**Protein NRD1 (NRD1), Saccharomyces cerevisiae**

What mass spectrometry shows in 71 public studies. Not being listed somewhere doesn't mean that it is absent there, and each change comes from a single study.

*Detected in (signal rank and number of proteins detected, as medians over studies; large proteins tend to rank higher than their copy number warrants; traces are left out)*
- cultured cells; rank 1300 of 3400 (64 studies, middle half 1000 to 1600)
- meiotic cells; rank 1400 of 2600 (1 study)

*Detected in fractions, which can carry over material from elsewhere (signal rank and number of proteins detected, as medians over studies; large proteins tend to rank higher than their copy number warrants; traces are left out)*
- cultured cells, chromatin; rank 770 of 4600 (1 study)
- cultured cells, 24,000 g pellet; rank 860 of 3400 (1 study)
- cultured cells, 78,000 g pellet; rank 820 of 2800 (1 study)
- cultured cells, 12,000 g pellet; rank 1000 of 3600 (1 study)
- cultured cells, nucleus; rank 980 of 3300 (1 study)

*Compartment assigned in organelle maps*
- nucleus; yeast cells

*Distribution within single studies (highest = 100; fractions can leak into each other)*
- fractions of cultured cells: whole 100, crude membranes 73, carbonate-washed membranes 55, ER membranes, Rtn1 immunoisolation 43
- fractions of cultured cells: 1,000 g pellet 100, 24,000 g pellet 92, 6,000 g pellet 79, 78,000 g pellet 78, down to cytosol 45

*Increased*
- rrp6 deletion vs wild type, both naive, in Saccharomyces cerevisiae BY4741 rrp6 deletion cells vs Saccharomyces cerevisiae BY4741 wild-type cells: 2.6x (n=4)

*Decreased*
- 46 °C for 10 min vs 25 °C, in soluble fraction of Saccharomyces cerevisiae cultures: 3x (n=3)
- 46 °C for 30 min vs 25 °C, in soluble fraction of Saccharomyces cerevisiae cultures: quantified only in 25 °C (n=3)
- 42 °C for 60 min vs 25 °C, Hsf1-depleted Msn2/4-deleted cells, in Saccharomyces cerevisiae cells: 2.3x (n=3)

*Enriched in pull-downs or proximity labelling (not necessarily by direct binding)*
- Pab1-TAP pull-down vs total extract, in TAP-tag purifications from Saccharomyces cerevisiae cells vs total protein extract of Saccharomyces cerevisiae cells: 24x (n=3)
- Pat1-TAP pull-down vs total extract, in TAP-tag purifications from Saccharomyces cerevisiae cells vs total protein extract of Saccharomyces cerevisiae cells: 8.6x (n=3)
- His-Hsc82 pull-down vs untagged strain pull-down, in cobalt-affinity pull-downs from UV-irradiated Saccharomyces cerevisiae W303 cells: quantified only in His-Hsc82 WT (n=3)

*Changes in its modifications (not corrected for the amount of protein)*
- S265 phosphorylation (P53617): starvation vs exponential growth, in Saccharomyces cerevisiae BY4741 cells: 1.6x lower (n=2)